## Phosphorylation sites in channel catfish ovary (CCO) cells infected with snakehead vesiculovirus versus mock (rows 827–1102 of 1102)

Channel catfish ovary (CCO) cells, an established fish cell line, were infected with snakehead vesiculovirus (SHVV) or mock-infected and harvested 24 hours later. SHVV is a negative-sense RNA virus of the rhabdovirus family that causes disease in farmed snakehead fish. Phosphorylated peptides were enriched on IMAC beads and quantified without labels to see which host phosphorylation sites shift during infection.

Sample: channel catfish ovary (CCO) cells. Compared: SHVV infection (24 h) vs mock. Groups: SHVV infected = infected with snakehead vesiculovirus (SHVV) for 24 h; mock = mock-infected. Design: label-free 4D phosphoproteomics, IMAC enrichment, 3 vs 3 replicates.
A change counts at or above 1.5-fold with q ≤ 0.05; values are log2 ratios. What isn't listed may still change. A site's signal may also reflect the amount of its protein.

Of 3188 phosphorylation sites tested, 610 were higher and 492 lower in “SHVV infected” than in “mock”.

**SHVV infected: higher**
MICAL-like protein 1 isoform X2 (micall1 S243) [A0A2D0S4H8]: +0.9, q=0.003; TGF-beta-activated kinase 1 and MAP3K7-binding protein 1 isoform X1 (tab1 T371) [A0A2D0S4Y6]: +0.9, q=0.0007; Anion exchange protein (LOC108256322 S1069) [A0A2D0PR89]: +0.8, q=0.0003; lisH domain and HEAT repeat-containing protein KIAA1468 homolog isoform X6 (kiaa1468 S152) [A0A2D0PPX0]: +0.8, q=0.0004; obscurin-like isoform X6 (LOC108265808 S5346) [A0A2D0R0D2]: +0.8, q=0.001; tight junction protein ZO-2-like isoform X2 (LOC108265610 S366) [A0A2D0QZ11]: +0.8, q=0.03; Terpene cyclase/mutase family member (lss T45) [A0A2D0R2C9]: +0.8, q=0.0006; ELL-associated factor 2 (EAF2 S163) [W5UM82]: +0.8, q=0.002; hsp90 co-chaperone Cdc37-like 1 (LOC108276758 S107) [A0A2D0SN68]: +0.8, q=0.001; GRB2-associated-binding protein 1 isoform X3 (gab1 T396) [A0A2D0QP87]: +0.8, q=0.002; SWI/SNF complex subunit SMARCC1 (SMARCC1 S375) [W5UKS1]: +0.8, q=0.0003; protein Smaug homolog 1 isoform X2 (samd4a S174) [A0A2D0RL77]: +0.8, q=0.0004; keratin, type II cytoskeletal 8 isoform X1 (LOC100304655 S29) [A0A2D0SJN8]: +0.8, q=0.0004; sister chromatid cohesion protein PDS5 homolog B (pds5b S1165) [A0A2D0SV60]: +0.8, q=0.002; Homeobox protein Hox-C10a (hoxc10a S128) [W5UHF8]: +0.8, q=0.0001; Heat shock 70 kDa protein 4 (HSPA4 S545) [W5U7C7]: +0.8, q=0.006; mapk-regulated corepressor-interacting protein 1 (mcrip1 S20) [A0A2D0T2C5]: +0.8, q=0.0002; serine/threonine-protein kinase 24-like (LOC108273064 S4) [A0A2D0S443]: +0.8, q=8e-05; pumilio homolog 1 isoform X4 (pum1 S104) [A0A2D0PT77]: +0.8, q=0.0007; protein phosphatase Slingshot homolog 3-like isoform X1 (LOC108268974 S11) [A0A2D0RH92]: +0.8, q=0.0004.
protein capicua homolog isoform X2 (cic T2100) [A0A2D0R370]: +0.8, q=0.001; Microtubule-associated protein (LOC108271494 S1290) [A0A2D0RVR0]: +0.8, q=6e-05; kinase D-interacting substrate of 220 kDa isoform X4 (LOC108258057 S889) [A0A2D0Q0K9]: +0.8, q=0.005; pleckstrin homology domain-containing family A member 5 isoform X4 (plekha5 S568) [A0A2D0T530]: +0.8, q=0.0008; zinc finger protein 598 (znf598 S453) [A0A2D0PV14]: +0.8, q=0.0008; PHD finger protein 10 (phf10 S267) [A0A2D0QQ57]: +0.8, q=0.02; plectin-like isoform X1 (LOC108270367 S5535) [A0A2D0RPN8]: +0.8, q=0.002; serine/arginine repetitive matrix protein 1 (srrm1 S643) [A0A2D0RNE5]: +0.8, q=0.0004; uncharacterized protein LOC108257116 isoform X2 (LOC108257116 S319) [A0A2D0PVL2]: +0.8, q=0.002; SWI/SNF complex subunit SMARCC2 isoform X2 (smarcc2 S221) [A0A2D0RWS2]: +0.8, q=0.004; protein hinderin (kiaa1328 S405) [A0A2D0T274]: +0.8, q=0.008; rab11 family-interacting protein 1-like isoform X2 (LOC108265531 S480) [A0A2D0R0A3]: +0.8, q=0.003; casein kinase I isoform X2 (LOC108259482 S372) [A0A2D0Q881]: +0.8, q=0.0003; A0A2D0PLS3 Annexin (LOC108255809 S160) [E3TFU8]: +0.8, q=0.003; immunoglobulin-like domain-containing receptor 2 isoform X3 (ildr2 T622) [A0A2D0Q7G8]: +0.8, q=0.007; dematin-like isoform X4 (LOC108276891 S323) [A0A2D0SQA1]: +0.8, q=0.0007; unconventional myosin-Va isoform X5 (myo5a S1658) [A0A2D0QUX3]: +0.8, q=0.0002; zinc finger protein 687-like isoform X3 (LOC108272646 S814) [A0A2D0S393]: +0.8, q=6e-05; DNA helicase (mcm2 S90) [A0A2D0PKK0]: +0.8, q=0.0003; RNA-binding protein MEX3A (mex3a S425) [A0A2D0PNT3]: +0.8, q=0.0002.
protein TSSC4 (tssc4 S180) [A0A2D0Q9R8]: +0.8, q=0.0001; Thioredoxin-like protein 1 (TXNL1 S113) [E3TE46]: +0.8, q=0.001; A-kinase anchor protein 10, mitochondrial isoform X4 (akap10 S216) [A0A2D0QDP7]: +0.8, q=0.0003; Importin subunit alpha (KPNA4 S60) [W5UA83]: +0.8, q=0.003; E3 ubiquitin-protein ligase UHRF1 (uhrf1 S91) [W5U8Y3]: +0.8, q=0.0005; cleavage and polyadenylation specificity factor subunit 1 isoform X2 (cpsf1 S432) [A0A2D0PWK1]: +0.8, q=0.004; Reticulon (rtn4 S735) [A0A2D0QG50]: +0.8, q=0.002; vigilin isoform X2 (hdlbp S62) [A0A2D0RXW2]: +0.8, q=0.0003; Eukaryotic initiation factor 4A-III (IF4A3 T141) [E3TEY2]: +0.8, q=0.002; Uridine phosphorylase (LOC108261810 S6) [A0A2D0QIN9]: +0.8, q=0.0002; C-1-tetrahydrofolate synthase, cytoplasmic-like (Mthfd1 S548) [W5UF17]: +0.8, q=0.009; F-BAR domain only protein 2 isoform X5 (fcho2 S504) [A0A2D0QDP6]: +0.8, q=0.03; Serine/threonine protein phosphatase 2A regulatory subunit (ppp2r5a S37) [A0A2D0Q294]: +0.8, q=0.001; UV radiation resistance-associated gene protein (uvrag S167) [A0A2D0SQ40]: +0.8, q=0.0004; rRNA 2'-O-methyltransferase fibrillarin (fbl S124) [W5UBB6]: +0.8, q=0.0002; mitogen-activated protein kinase kinase kinase 7 (map3k7 S380) [A0A2D0PVV7]: +0.8, q=0.0003; neurofibromin isoform X3 (LOC108276969 S2484) [A0A2D0SPN1]: +0.8, q=0.0005; Uncharacterized protein C7orf57 homolog (c12h7orf57 S132) [A0A2D0S556]: +0.8, q=8e-05; transcription initiation protein SPT3 homolog (supt3h S7) [A0A2D0RQ06]: +0.8, q=0.002; rab-like protein 6 isoform X3 (rabl6 S439) [A0A2D0PNH4]: +0.8, q=0.0003.
Erlin-1 (erlin1 S321) [W5U6W4]: +0.8, q=0.009; AP-3 complex subunit beta (ap3b1 S785) [A0A2D0SZL9]: +0.7, q=0.003; General transcription factor IIF subunit 1 (gtf2f1 S397) [W5U7V7]: +0.7, q=8e-05; cytosolic purine 5'-nucleotidase (NT5C2 S529) [W5UML9]: +0.7, q=0.0003; bifunctional glutamate/proline--tRNA ligase (eprs S690) [A0A2D0RPL6]: +0.7, q=0.0007; 28S ribosomal protein S36, mitochondrial isoform X2 (mrps36 T110) [A0A2D0QXH7]: +0.7, q=0.0006; Non-specific serine/threonine protein kinase (LOC108256425 S361) [A0A2D0PTN7]: +0.7, q=0.002; E3 ubiquitin-protein ligase UBR4 isoform X9 (ubr4 S3823) [A0A2D0SIJ4]: +0.7, q=0.0004; tumor suppressor p53-binding protein 1 isoform X5 (tp53bp1 S49) [A0A2D0Q788]: +0.7, q=0.0007; target of rapamycin complex 2 subunit MAPKAP1 (mapkap1 S120) [A0A2D0QEP6]: +0.7, q=0.006; A0A2D0QDM0 Non-specific serine/threonine protein kinase (LOC108260538 T203) [A0A2D0RUN1]: +0.7, q=0.0004; tumor suppressor p53-binding protein 1 isoform X5 (tp53bp1 S932) [A0A2D0Q788]: +0.7, q=0.0002; hematological and neurological expressed 1-like protein isoform X2 (hn1l S82) [A0A2D0T5B7]: +0.7, q=0.0002; Chromobox protein 5 (Cbx5 S15) [W5UJ58]: +0.7, q=0.001; ralBP1-associated Eps domain-containing protein 1 isoform X3 (reps1 S594) [A0A2D0Q2B2]: +0.7, q=0.009; FH1/FH2 domain-containing protein 1 isoform X7 (fhod1 S686) [A0A2D0QAB8]: +0.7, q=0.0004; 7SK snRNA methylphosphate capping enzyme-like isoform X3 (LOC108276418 T166 and/or S170) [A0A2D0SLH6]: +0.7, q=0.0005; cohesin subunit SA-2 (stag2 S1078) [A0A2D0RHQ3]: +0.7, q=0.008; GTPase-activating protein and VPS9 domain-containing protein 1-like isoform X4 (LOC108265693 S456) [A0A2D0R186]: +0.7, q=0.0001; nuclear envelope pore membrane protein POM 121C (pom121c S438) [A0A2D0SNA7]: +0.7, q=0.003.
PDZ and LIM domain protein 2 (Pdlim2 S87) [W5UEX6]: +0.7, q=0.0008; cation-independent mannose-6-phosphate receptor isoform X2 (igf2r S2443) [A0A2D0Q2S9]: +0.7, q=0.0002; 1-phosphatidylinositol 3-phosphate 5-kinase isoform X6 (pikfyve S341) [A0A2D0R4Y5]: +0.7, q=0.0003; proteasome-associated protein ECM29 homolog (kiaa0368 S1030) [A0A2D0QEF4]: +0.7, q=8e-05; Vesicle-trafficking protein SEC22b-B (sec22bb S137) [W5UB34]: +0.7, q=0.0002; pleckstrin homology-like domain family B member 1 isoform X10 (LOC108260305 S601) [A0A2D0QE17]: +0.7, q=0.001; trafficking protein particle complex subunit 10 isoform X2 (trappc10 S1153) [A0A2D0RU06]: +0.7, q=0.002; Calumenin-B (calub S69) [W5UM21]: +0.7, q=0.003; BMP-2-inducible protein kinase isoform X3 (bmp2k T816) [A0A2D0PN29]: +0.7, q=0.0002; Gap junction protein (gja1 T251) [W5U8F1]: +0.7, q=0.0002; ATP-dependent RNA helicase DDX3X isoform X7 (ddx3x S637) [A0A2D0R361]: +0.7, q=0.001; serine/threonine-protein kinase SIK3 isoform X3 (sik3 S928) [A0A2D0SUE4]: +0.7, q=0.001; catenin delta-1 isoform X4 (ctnnd1 S169) [A0A2D0QJU9]: +0.7, q=0.002; coiled-coil domain-containing protein 6-like (LOC108270256 S247) [A0A2D0RQ00]: +0.7, q=0.0004; CTD small phosphatase-like protein 2-A (ctdspl2a S164) [W5UDZ9]: +0.7, q=0.0002; voltage-dependent anion-selective channel protein 2 (vdac2 S104) [A0A2D0QNR1]: +0.7, q=0.0001; msx2-interacting protein-like isoform X2 (LOC108254705 S1375) [A0A2D0PHZ0]: +0.7, q=0.0001; cell division cycle 5-like protein isoform X2 (cdc5l S303) [A0A2D0RQE2]: +0.7, q=0.0008; vesicle-associated membrane protein-associated protein A-like isoform X2 (LOC108280766 S212) [A0A2D0T9T2]: +0.7, q=0.0003; Galectin (grpa S21) [A0A0S1U0E9]: +0.7, q=0.001.
5'-3' exoribonuclease (xrn2 S512) [A0A2D0Q1P7]: +0.7, q=0.04; GTPase-activating protein and VPS9 domain-containing protein 1-like isoform X4 (LOC108265693 S968) [A0A2D0R186]: +0.7, q=0.002; actin-binding LIM protein 1 isoform X18 (ablim1 S595) [A0A2D0S9I0]: +0.7, q=0.0002; E3 ubiquitin/ISG15 ligase TRIM25-like isoform X3 (LOC108272901 S461) [A0A2D0S465]: +0.7, q=0.0003; vigilin isoform X2 (hdlbp S37) [A0A2D0RXW2]: +0.7, q=0.0002; protein SCAI isoform X1 (scai S285) [A0A2D0Q9H6]: +0.7, q=0.01; zinc finger and BTB domain-containing protein 22 (zbtb22 S137) [A0A2D0SD82]: +0.7, q=0.01; Protein transport protein sec16 (sec16a S1887) [A0A2D0SYV9]: +0.7, q=0.0003; Mediator of RNA polymerase II transcription subunit 19 (LOC108262795 S225) [A0A2D0QLM5]: +0.7, q=0.001; leucine zipper protein 1 isoform X2 (luzp1 S53) [A0A2D0RLD3]: +0.7, q=0.003; acidic leucine-rich nuclear phosphoprotein 32 family member D-like isoform X3 (LOC108275503 S18) [A0A2D0SH96]: +0.7, q=0.0001; guanine nucleotide-binding protein-like 3-like protein (gnl3l S108) [A0A2D0PN16]: +0.7, q=0.02; arf-GAP with SH3 domain, ANK repeat and PH domain-containing protein 1-like (LOC108256646 S743) [A0A2D0PT64]: +0.7, q=0.003; Glucose-6-phosphate 1-dehydrogenase (LOC108276043 S9) [A0A2D0SJD9]: +0.7, q=0.0001; tight junction protein ZO-1 (tjp1 S678) [A0A2D0Q6R3]: +0.7, q=0.0008; Dual specificity mitogen-activated protein kinase kinase 6 (map2k6 S15) [W5UAE0]: +0.7, q=0.02; ARF GTPase-activating protein GIT2-like isoform X6 (LOC108277167 S502) [A0A2D0SR19]: +0.7, q=0.007; histone-binding protein RBBP7 isoform X3 (rbbp7 T110) [A0A2D0RSS9]: +0.7, q=0.001; nuclear pore complex protein Nup153 isoform X2 (nup153 S532) [A0A2D0PWG3]: +0.7, q=0.006; neurabin-2 (ppp1r9b S105) [A0A2D0SX61]: +0.7, q=0.0005.
Serine/threonine-protein kinase (prkd3 S29) [A0A2D0PZ74]: +0.7, q=0.008; synaptobrevin homolog YKT6 (ykt6 S159) [A0A2D0SP23]: +0.7, q=0.02; lysine-specific demethylase 2B isoform X4 (kdm2b S306) [A0A2D0QXA1]: +0.7, q=0.0007; Ethanolamine kinase 1 (ETNK1 S11) [W5UEH7]: +0.7, q=0.003; voltage-dependent calcium channel beta subunit-associated regulatory protein-like (LOC108280185 S696) [A0A2D0T6G7]: +0.7, q=0.004; WD repeat and HMG-box DNA-binding protein 1 isoform X2 (wdhd1 S381) [A0A2D0RJW2]: +0.7, q=0.0002; nascent polypeptide-associated complex subunit alpha, muscle-specific form-like (LOC108272809 T1242) [A0A2D0S3Q0]: +0.7, q=0.0006; Symplekin (SYMPK S497) [W5U6I2]: +0.7, q=0.005; myocyte-specific enhancer factor 2D isoform X8 (mef2d S178) [A0A2D0RDP2]: +0.7, q=0.02; transmembrane protein 230 (tmem230 S26) [A0A2D0SSV8]: +0.7, q=0.006; E3 ubiquitin-protein ligase PDZRN3 isoform X2 (pdzrn3 S807) [A0A2D0S028]: +0.7, q=0.0004; A0A2D0PWQ7 cyclin-dependent kinase 12 (cdk12 T750) [A0A2D0RXE6]: +0.7, q=0.002; serum response factor-like isoform X2 (LOC108270922 S152) [A0A2D0RTD2]: +0.7, q=0.004; unconventional myosin-XVIIIa-like isoform X11 (LOC108277744 S139) [A0A2D0STV3]: +0.7, q=0.002; protein O-GlcNAcase isoform X2 (mgea5 S455) [A0A2D0QN26]: +0.7, q=0.0003; chromatin complexes subunit BAP18-like (LOC108267800 S62) [A0A2D0RAY5]: +0.7, q=0.0004; FYVE and coiled-coil domain-containing protein 1-like isoform X2 (LOC108275732 S63) [A0A2D0SHG8]: +0.7, q=0.004; Microtubule-associated protein (LOC108271494 S15) [A0A2D0RVR0]: +0.7, q=0.0003; striatin-3 isoform X1 (strn3 S227) [A0A2D0RLA3]: +0.7, q=0.0002; ankyrin repeat and LEM domain-containing protein 2 (ankle2 S625) [A0A2D0PMF8]: +0.7, q=0.0001.
eukaryotic translation initiation factor 4H isoform X4 (eif4h S201) [A0A2D0SV71]: +0.7, q=0.0005; ubiquitin-associated protein 2-like isoform X4 (ubap2l S626) [A0A2D0S1Q6]: +0.7, q=0.009; Rab11 family-interacting protein 2 (RAB11FIP2 S233) [W5U857]: +0.7, q=0.0003; Tyrosine-protein phosphatase non-receptor type 12 (ptpn12 S369) [A0A2D0SDP0]: +0.7, q=0.0002; PDZ and LIM domain protein 5-like isoform X2 (LOC108277016 S145) [A0A2D0SPZ6]: +0.6, q=0.0008; E3 ubiquitin-protein ligase Midline-1 (MID1 S66) [W5UCY6]: +0.6, q=0.02; retinoblastoma-like protein 1 (rbl1 S673) [A0A2D0S1E8]: +0.6, q=0.002; zinc-binding protein A33-like isoform X2 (LOC108269123 S164) [A0A2D0RI40]: +0.6, q=0.002; cyclic AMP-dependent transcription factor ATF-1-like isoform X2 (LOC108271751 S111) [A0A2D0RWT9]: +0.6, q=0.0003; 5'-3' exoribonuclease (xrn2 S510) [A0A2D0Q1P7]: +0.6, q=0.002; protein PRRC2A isoform X2 (prrc2a S1416) [A0A2D0S2D5]: +0.6, q=0.0009; TNFAIP3-interacting protein 1 isoform X9 (tnip1 S106) [A0A2D0SEJ8]: +0.6, q=0.0006; ATP-dependent (S)-NAD(P)H-hydrate dehydratase (LOC108261034 S318) [A0A2D0QG75]: +0.6, q=0.002; kinesin-like protein KIF13B isoform X3 (kif13b S1405) [A0A2D0RNV3]: +0.6, q=0.002; keratin, type II cytoskeletal 8 isoform X1 (LOC100304655 S24) [A0A2D0SJN8]: +0.6, q=0.0005; Condensin complex subunit 2 (ncaph S609) [A0A2D0PN83]: +0.6, q=0.0003; trafficking protein particle complex subunit 12 isoform X2 (trappc12 S175) [A0A2D0RMJ7]: +0.6, q=0.0003; sickle tail protein homolog isoform X5 (kiaa1217 S353) [A0A2D0QY45]: +0.6, q=0.02; 1-phosphatidylinositol 4,5-bisphosphate phosphodiesterase (LOC108267602 S530) [A0A2D0RBT4]: +0.6, q=0.0003; Uncharacterized protein KIAA0930 homolog (kiaa0930 S324) [A0A2D0T596]: +0.6, q=0.04.
nucleoporin p58/p45 isoform X4 (nup58 T341) [A0A2D0PSU8]: +0.6, q=0.02; Speckle targeted PIP5K1A-regulated poly(A) polymerase (tut1 S551) [W5U6L2]: +0.6, q=0.0004; 26S proteasome non-ATPase regulatory subunit 1 (psmd1 S940) [A0A2D0RUD6]: +0.6, q=0.0004; E3 ubiquitin-protein ligase MYCBP2 isoform X17 (mycbp2 S1608) [A0A2D0R4K7]: +0.6, q=0.0003; MICOS complex subunit (chchd6 S207) [W5URM2]: +0.6, q=0.0004; beta-2-syntrophin-like (LOC108268520 S381) [A0A2D0RET4]: +0.6, q=0.0009; COP9 signalosome complex subunit 7a (cops7a S213) [A0A2D0R3P8]: +0.6, q=0.002; F-box only protein 28 (fbxo28 S21) [A0A2D0QI98]: +0.6, q=0.005; 60 kDa heat shock protein, mitochondrial (HSPD1 S70) [W5UEN3]: +0.6, q=0.0002; Menin (Men1 S493) [W5U6B9]: +0.6, q=0.0003; ras-related protein Rab-43 isoform X2 (rab43 S175) [A0A2D0PK69]: +0.6, q=0.001; neuronal migration protein doublecortin (dcx S199) [A0A2D0QED5]: +0.6, q=0.0003; MOB kinase activator 1B (MOL1A S38) [E3TEW0]: +0.6, q=0.0004; TGF-beta-activated kinase 1 and MAP3K7-binding protein 1 isoform X1 (tab1 S142) [A0A2D0S4Y6]: +0.6, q=0.0002; MAP7 domain-containing protein 3 isoform X7 (map7d3 S171) [A0A2D0RI53]: +0.6, q=0.0003; calcium/calmodulin-dependent protein kinase type II subunit gamma isoform X5 (camk2g S403) [A0A2D0QN59]: +0.6, q=0.001; microtubule-actin cross-linking factor 1 (macf1 S3484) [A0A2D0PU24]: +0.6, q=0.02; A0A2D0RHW0 ras GTPase-activating protein-binding protein 1 isoform X4 (g3bp1 S140) [W5UCH2]: +0.6, q=0.008; Uncharacterized protein C7orf57 homolog (c12h7orf57 S147) [A0A2D0S556]: +0.6, q=0.002; mis18-binding protein 1 (mis18bp1 S619) [A0A2D0RPX4]: +0.6, q=0.004.
Microfibrillar-associated protein 1 (MFAP1 S94) [W5UCM1]: +0.6, q=0.005; dnaJ homolog subfamily C member 14 (dnajc14 S561) [A0A2D0PMU4]: +0.6, q=0.01; pleckstrin homology-like domain family B member 1 isoform X6 (LOC108277892 S622) [A0A2D0SUR2]: +0.6, q=0.007; protein SET-like isoform X1 (LOC108265615 S50) [A0A2D0QZ95]: +0.6, q=0.0005; MICAL-like protein 1 isoform X2 (micall1 S122) [A0A2D0S4H8]: +0.6, q=0.0009; protein strawberry notch homolog 1 isoform X7 (sbno1 S808) [A0A2D0SMX2]: +0.6, q=0.003; dedicator of cytokinesis protein 7 isoform X12 (dock7 S450) [A0A2D0RXJ6]: +0.6, q=0.0004; DEP domain-containing protein 5 (depdc5 S584) [A0A2D0SR72]: +0.6, q=0.002; Acidic Leucine-rich Nuclear phosphoprotein 32 family member B (ANP32B S17) [W5UM03]: +0.6, q=0.0007; RBR-type E3 ubiquitin transferase (ankib1 S738) [A0A2D0R7R2]: +0.6, q=0.004; negative elongation factor E isoform X2 (nelfe S51) [A0A2D0S3K3]: +0.6, q=0.02; stromal interaction molecule 2 isoform X1 (stim2 S706) [A0A2D0RB22]: +0.6, q=0.01; etoposide-induced protein 2.4 homolog isoform X1 (ei24 S320) [A0A2D0SNW7]: +0.6, q=0.0002; mitochondrial import receptor subunit tom20-like protein (TOM20 S141) [E3TEB4]: +0.6, q=0.004; BRISC and BRCA1-A complex member 1 (babam1 S41) [A0A2D0RVR8]: +0.6, q=0.005; kinesin light chain 1-like isoform X3 (LOC108263390 S458) [A0A2D0QM80]: +0.6, q=0.0003; solute carrier family 22 member 17 (slc22a17 S322) [A0A2D0RX81]: +0.6, q=0.02.

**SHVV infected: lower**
protein PRRC2B isoform X1 (prrc2b S429) [A0A2D0QBF3]: -0.7, q=0.0001; A-kinase anchor protein 12 isoform X1 (akap12 S665) [A0A2D0PWW3]: -0.7, q=0.0002; C-terminal-binding protein 2 (LOC108269758 S1083) [A0A2D0RL36]: -0.7, q=0.0001; RNA-binding protein 25 (rbm25 S559) [A0A2D0PZP2]: -0.7, q=0.01; E3 ubiquitin-protein ligase MYCBP2 isoform X17 (mycbp2 S2771) [A0A2D0R4K7]: -0.7, q=0.0003; alsin isoform X2 (als2 S523) [A0A2D0S6E2]: -0.7, q=0.0002; protein KRI1 homolog (kri1 S130) [A0A2D0QFJ6]: -0.7, q=0.0002; Protein transport protein sec16 (sec16a S403) [A0A2D0SYV9]: -0.7, q=0.008; tudor and KH domain-containing protein isoform X3 (tdrkh S280) [A0A2D0SAV8]: -0.7, q=0.01; Putative pre-mRNA-splicing factor ATP-dependent RNA helicase DHX16 (DHX16 S100 and/or S102) [W5UDV7]: -0.7, q=0.02; dystonin isoform X11 (dst S1057) [A0A2D0QNK7]: -0.7, q=0.001; programmed cell death protein 4-like isoform X3 (LOC108263783 S92) [A0A2D0QQ26]: -0.6, q=0.0003; Histone deacetylase (hdac3 S424) [W5U7C3]: -0.6, q=0.02; catenin beta-1-like (LOC108256545 S551) [A0A2D0PSM1]: -0.6, q=0.0006; eukaryotic translation initiation factor 4E transporter isoform X1 (eif4enif1 S679) [A0A2D0RZ81]: -0.6, q=0.006; calcium/calmodulin-dependent protein kinase type II subunit gamma isoform X3 (camk2g S412) [A0A2D0QQT6]: -0.6, q=0.003; RNA-binding protein 5-like isoform X3 (LOC108271979 S67) [A0A2D0RZV7]: -0.6, q=0.0002; fos-related antigen 2 (fosl2 S12) [A0A2D0RQC8]: -0.6, q=0.001; MAP kinase-activating death domain protein isoform X15 (madd S1204) [A0A2D0Q761]: -0.6, q=0.0003; heterogeneous nuclear ribonucleoprotein U-like protein 1 (hnrnpul1 S196) [A0A2D0QTV7]: -0.6, q=0.01; Vacuolar protein sorting-associated protein 26A (vps26a S313) [W5UCC5]: -0.6, q=0.001; protein capicua homolog isoform X2 (LOC108272903 S1663) [A0A2D0S470]: -0.6, q=0.008; Pre-mRNA-splicing factor 38A (prpf38a S194) [W5UFD4]: -0.6, q=0.0008; Pre-mRNA-splicing factor 38A (prpf38a S193) [W5UFD4]: -0.6, q=0.0008; AP-1 complex-associated regulatory protein (AP1AR S47) [W5UCK0]: -0.6, q=0.0006.
lamin (lmna S580) [A0A2D0RDB5]: -0.6, q=0.0006; epidermal growth factor receptor substrate 15-like 1 isoform X3 (LOC108280681 S108) [A0A2D0T9B2]: -0.6, q=0.002; probable ubiquitin carboxyl-terminal hydrolase FAF-X isoform X4 (usp9x S2491) [A0A2D0R511]: -0.6, q=0.005; E3 ubiquitin-protein ligase CBL (Cbl S607) [W5UG35]: -0.6, q=0.0007; E3 ubiquitin-protein ligase RNF146 (rnf146 S399) [A0A2D0SJT5]: -0.6, q=0.003; heterogeneous nuclear ribonucleoprotein K-like isoform X4 (LOC108260302 S333) [A0A2D0QB93]: -0.6, q=0.006; abscission/NoCut checkpoint regulator isoform X2 (zfyve19 S70) [A0A2D0RKM9]: -0.6, q=0.009; SNW domain-containing protein 1 (SNW1 S224) [W5U646]: -0.6, q=0.0005; rapamycin-insensitive companion of mTOR isoform X2 (rictor S21) [A0A2D0T031]: -0.6, q=0.0006; nuclear pore complex protein Nup153 isoform X2 (nup153 S170) [A0A2D0PWG3]: -0.6, q=0.003; P2Y purinoceptor 8 (p2ry8 S326) [A0A2D0R232]: -0.6, q=0.0006; Exocyst complex component 7 (exoc7 S248) [A0A2D0S6D8]: -0.6, q=0.005; nck-associated protein 5-like isoform X2 (LOC108275907 S577) [A0A2D0SJ29]: -0.6, q=0.0006; Suppressor of fused homolog (sufu S337) [A0A2D0QMP5]: -0.6, q=0.001; protein TASOR isoform X8 (fam208a S76) [A0A2D0SKP2]: -0.6, q=0.0002; programmed cell death protein 4-like isoform X3 (LOC108263783 S387) [A0A2D0QQ26]: -0.6, q=0.001; FACT complex subunit SSRP1 (Ssrp1 S442) [W5U6J8]: -0.6, q=0.03; zinc finger protein 362-like isoform X4 (LOC108276192 S398) [A0A2D0SKA9]: -0.6, q=0.01; vasculin-like protein 1 (gpbp1l1 S49) [A0A2D0RYR4]: -0.6, q=0.0007; serine/threonine-protein phosphatase 6 regulatory subunit 2 (ppp6r2 S626) [A0A2D0QRC0]: -0.6, q=0.009; rho GTPase-activating protein 31 (arhgap31 S1150) [A0A2D0QBF9]: -0.6, q=0.002; bromodomain-containing protein 8 isoform X7 (brd8 S589) [A0A2D0SD70]: -0.6, q=0.002; U3 small nucleolar ribonucleoprotein protein MPP10 (mphosph10 S327) [A0A2D0Q7B1]: -0.6, q=0.0003; cysteine--tRNA ligase, cytoplasmic isoform X2 (cars S304) [A0A2D0QAQ4]: -0.6, q=0.0009; E3 ubiquitin-protein ligase NEDD4-like isoform X5 (nedd4l S454) [A0A2D0T0C5]: -0.6, q=0.0009.
myotubularin-related protein 3-like isoform X6 (LOC108260270 S616) [A0A2D0QC70]: -0.6, q=0.0003; polypyrimidine tract-binding protein 2-like isoform X1 (LOC108268572 S293) [A0A2D0REY6]: -0.6, q=0.0004; zinc finger CCHC domain-containing protein 8 (zcchc8 S491) [A0A2D0PM74]: -0.6, q=0.002; Golgi-specific brefeldin A-resistance guanine nucleotide exchange factor 1 isoform X2 (gbf1 S1753) [A0A2D0QKG5]: -0.6, q=0.0002; Septin 9a (SEPT9a S12) [A0A0U4AG94]: -0.6, q=0.002; Oxysterol-binding protein (LOC108273062 S382) [A0A2D0S432]: -0.6, q=0.002; A0A2D0QER1 golgin subfamily A member 2 isoform X3 (golga2 S691) [A0A2D0QC37]: -0.6, q=0.03; MICAL-like protein 1 isoform X2 (micall1 S400) [A0A2D0S4H8]: -0.6, q=0.0006; transcription factor HIVEP3-like isoform X2 (LOC108269849 S665) [A0A2D0RLU6]: -0.6, q=0.001; eukaryotic translation initiation factor 4E transporter isoform X1 (eif4enif1 S927) [A0A2D0RZ81]: -0.6, q=0.0003; vesicle-associated membrane protein 3 (vamp3 S50) [A0A2D0PKQ7]: -0.6, q=0.004; drebrin-like protein B isoform X2 (LOC108255777 S354) [A0A2D0PLJ3]: -0.6, q=0.0008; zinc transporter ZIP10 isoform X6 (slc39a10 S636) [A0A2D0R5S9]: -0.6, q=0.006; Pantothenate kinase 1 (PANK1 S374) [W5UE31]: -0.6, q=0.001; apoptotic chromatin condensation inducer in the nucleus-like (LOC108267949 S109) [A0A2D0RBX3]: -0.6, q=0.02; DENN domain-containing protein 4C isoform X2 (dennd4c S979) [A0A2D0RB62]: -0.6, q=0.001; cation-independent mannose-6-phosphate receptor isoform X2 (igf2r S2377) [A0A2D0Q2S9]: -0.6, q=0.01; transcriptional coactivator YAP1 isoform X2 (yap1 S69) [A0A2D0QUC7]: -0.6, q=0.0007; pre-mRNA-splicing factor SLU7 (slu7 S213) [A0A2D0RF43]: -0.6, q=0.0006; hematological and neurological expressed 1 protein-like (LOC108272453 S34) [A0A2D0S0S5]: -0.6, q=0.0008; Prostaglandin E synthase 3 (TEBP S147) [E3TEP2]: -0.6, q=0.008; SAM and SH3 domain-containing protein 3 (sash3 S29) [A0A2D0RJ87]: -0.6, q=0.03; serine/threonine-protein kinase B-raf (braf S765) [A0A2D0T588]: -0.6, q=0.003; Reticulon (rtn4 S456) [A0A2D0QG50]: -0.6, q=0.006; solute carrier family 2, facilitated glucose transporter member 10 (slc2a10 S473) [A0A2D0PKP2]: -0.6, q=0.0009.
Protein SAND (sand S32) [W5UCF3]: -0.6, q=0.004; biogenesis of lysosome-related organelles complex 1 subunit 4-like (LOC108272578 S80) [A0A2D0S2X5]: -0.6, q=0.003; nardilysin-like isoform X3 (LOC108268052 S807) [A0A2D0RDK8]: -0.6, q=0.008; stromal interaction molecule 1 isoform X2 (stim1 S612) [A0A2D0T0M1]: -0.6, q=0.006.